Rattus norvegicus Poglut1 (Protein O-glucosyltransferase 1)

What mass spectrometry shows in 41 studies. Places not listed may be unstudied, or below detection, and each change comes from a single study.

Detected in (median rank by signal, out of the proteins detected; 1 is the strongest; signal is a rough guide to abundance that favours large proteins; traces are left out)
  R28 cells  #850 of 4200 (1 study)
  cardiac fibroblasts  #840 of 2800 (1 study)
  bone marrow mesenchymal stromal cells  #1700 of 7300 (1 study)
  RCS cells  #1200 of 3400 (1 study)
  spinal cord  #1600 of 5500 (4 studies, 700 to 2900)
  oligodendrocyte precursor cells  #1300 of 3400 (1 study)
  PC12 cells  #1500 of 3600 (1 study)
  heart primordium  #2300 of 7200 (1 study)
  glomerulus  #2200 of 6200 (1 study)
  lateral septum  #1700 of 3800 (1 study)
  cultured neuronal cells  #2200 of 6300 (1 study)
  cardiomyocytes  #1800 of 4000 (3 studies, 1300 to 2800)
  astrocytes  #1800 of 3700 (1 study)
  primitive heart tube  #2500 of 7100 (1 study)
  neurointermediate lobe of pituitary  #2600 of 7400 (2 studies, 2400 to 2700)
  ovary  #1500 of 2400 (1 study)
  kidney  #2800 of 7600 (2 studies, 2100 to 3500)
  cardiomyocyte-neuron co-culture  #1700 of 2500 (1 study)
  NR8383 cells  #2700 of 6000 (1 study)
  nucleus accumbens  #2400 of 4600 (1 study)
  Sertoli cells  #2500 of 4400 (1 study)
  submandibular gland  #2600 of 4700 (1 study)
  atrial cardiomyocytes  #2600 of 4400 (1 study)
  liver  #3000 of 5900 (2 studies, 2000 to 4000)
  cerebellar white matter  #2800 of 4900 (1 study)
  INS-1E cells  #4100 of 10000 (1 study)
  frontal cortex  #3100 of 5800 (2 studies, 1900 to 4300)
  thymus  #2600 of 3800 (1 study)
  spermatids  #2700 of 4200 (1 study)
  kidney tubules  #3300 of 5900 (1 study)
  cerebellum molecular layer  #3100 of 5100 (1 study)
  hippocampus  #3900 of 8000 (3 studies, 3400 to 4700)
  medial prefrontal cortex  #3100 of 4500 (1 study)
  heart  #4300 of 6500 (2 studies, 4200 to 4300)

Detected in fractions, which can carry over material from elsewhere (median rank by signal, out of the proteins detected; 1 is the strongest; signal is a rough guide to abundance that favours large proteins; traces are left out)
  INS-1E cells, membranes  #2400 of 9300 (1 study)

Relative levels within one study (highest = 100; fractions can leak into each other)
  fractions of INS-1E cells: membranes 100, whole 50, nucleus 25, cytoplasm 5

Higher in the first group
  Tbx18 transduction vs GFP transduction — neonatal rat ventricular myocytes in culture — 1.5-fold (n=5)

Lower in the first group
  angiotumoroid (tumor cells plus microvascular fragments) vs tumor cell spheroid — angiotumoroids of primary rat breast tumor cells co-cultured with adipose-derived microvascular fragments in low-attachment culture vs spheroids of primary rat breast tumor cells grown in low-attachment culture — 1.6-fold (n=4)
  7-day myotubes vs undifferentiated myoblasts — membrane-enriched fraction of rat L6 myoblast cell line differentiated into myotubes — 1.4-fold (n=3)

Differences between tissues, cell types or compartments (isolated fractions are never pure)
  cardiac fibroblasts vs cardiomyocytes — Rattus norvegicus — 4.1-fold higher (n=3)
  cytoplasm vs total lysate — Rattus norvegicus INS-1E cells — 15-fold lower (n=3)
  membrane fraction vs total lysate — Rattus norvegicus INS-1E cells — 1.7-fold higher (n=3)
  nucleus vs total lysate — Rattus norvegicus INS-1E cells — 2.1-fold lower (n=3)